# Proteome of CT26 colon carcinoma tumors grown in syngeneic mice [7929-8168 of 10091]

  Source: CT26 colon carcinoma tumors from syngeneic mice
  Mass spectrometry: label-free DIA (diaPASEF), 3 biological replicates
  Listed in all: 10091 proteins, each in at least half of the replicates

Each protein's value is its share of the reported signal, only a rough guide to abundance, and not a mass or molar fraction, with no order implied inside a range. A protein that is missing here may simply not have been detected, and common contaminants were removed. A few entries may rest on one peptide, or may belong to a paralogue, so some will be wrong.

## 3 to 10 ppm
  Abca9
  Adgrl2
  Aoah
  Ap1s3
  Arhgap31
  Arvcf
  Asxl2
  Atg4c
  Atrip
  Azi2
  Bace1
  Bcl2l2
  Brip1
  Brwd1
  Calcrl
  Coq8a
  Crtc2
  Ctns
  Det1
  Dlg2
  Dlg5
  Dpy19l4
  Dtl
  Dynlt3
  Epc1
  F12
  Fgfr1
  Ficd
  Fkbp14
  Hgf
  Ifnar1
  Ing3
  Kctd9
  Klf6
  Llph
  Lst1
  Map3k3
  Mertk
  Mterf2
  Mtfr1
  Mzb1
  Ndufaf6
  Nipsnap1
  Nqo1
  Nr2c1
  Nthl1
  Pax6
  Polg2
  Prkd1
  Prkdc
  Prkx
  UPF0415 protein C7orf25 homolog (Q91WD4)
  Rhbdf1
  Rnf141
  Rnf216
  Rnf5
  Sesn2
  Sgo2a
  Sirt7
  Slc11a1
  Slc25a44
  Sparcl1
  Svep1
  Tcf7l2
  Tead4
  Terf1
  Tifab
  Tmem185b
  Trmt2b
  Ttc14
  Zdhhc24
  Zfyve19
  Zkscan1
  Znf263
  Znf768

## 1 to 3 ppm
  Abcc9
  Abcg1
  Actr3b
  Adgra3
  Amigo2
  Ammecr1l
  Aph1b
  Atad5
  Bap1
  C1rl
  Cbfa2t2
  Ccl9
  Ccnq
  Cdc42ep2
  Cdca3
  Cenpo
  Chi3l1
  Cop1
  Cygb
  Cyp4b1
  Ddb2
  Dennd6a
  Deptor
  Dixdc1
  E2f8
  Ear1
  Eef2kmt
  Ehhadh
  Elof1
  Endov
  Ereg
  Evi2a
  Ezh1
  Fam118b
  Fastkd3
  Fbxl16
  Fbxo42
  Filip1
  Fkbpl
  Fktn
  Fnbp1l
  Fundc1
  Ganc
  Gigyf1
  Gimap5/Gimap3
  Gmcl1
  Gtf2h1
  Gtse1
  Hace1
  Havcr2
  Hic1
  Ifitm1
  Ift172
  Itpkc
  Kat2b
  Kdm6a
  L1cam
  Lpar6
  Lsm14b
  Mapkapk3
  Mast3
  Mdfic
  Med26
  Med29
  Mettl21A
  Mettl25
  Mfap5
  Mid1ip1
  Mif4gd
  Mppe1
  Mrtfa
  Ms4a3
  Mthfr
  Mxi1
  Myc
  Myom1
  N4bp1
  Naa11
  Nebl
  Neil3
  Net1
  Nfia
  Nlk
  Olfml2b
  Ig kappa chain V-III region PC 2880/PC 1229 (P01654)
  Ig alpha chain C region (P01878)
  Paxip1
  Paxx
  Pctp
  Pdcd1lg2
  Pdilt
  Per1
  Pex2
  Pfkfb2
  Phf12
  Pid1
  Pigm
  Plekha6
  Plpp5
  Polr1h
  Ppm1d
  Ppp1r14c
  Prxl2c
  Psd4
  Ptafr
  Ptcd1
  Pttg1
  Glutaredoxin-like protein C5orf63 homolog (Q9CWB7)
  Rab11a
  Rab44
  Rabl2
  Rad51b
  Ramac
  Rbbp8
  Ripor2
  Rnd3
  Rnf115
  Rusc2
  Rxra
  Satb2
  Sema4d
  Septin4
  Sh3bp5l
  Sh3rf1
  Simc1
  Ska1
  Slamf1
  Slc39a3
  Slc9a8
  Smo
  Snapc1
  Sox9
  Spats2l
  Spon1
  Supt20h
  Sytl1
  Tab3
  Tada2a
  Tbc1d7
  Tcp11l2
  Tent2
  Tmbim1
  Tmem234
  Tmem248
  Tnfsf9
  Tnks
  Trak1
  Trdmt1
  Trim68
  Trim72
  Trpc4ap
  Tyr
  Ubn2
  Ubxn2b
  Wdr19
  Yap1
  Yipf1
  Zbtb14
  Zc3hav1l
  Zdhhc15
  Zdhhc8
  Zfpm2
  Zmat3
  Znf451
  Znf639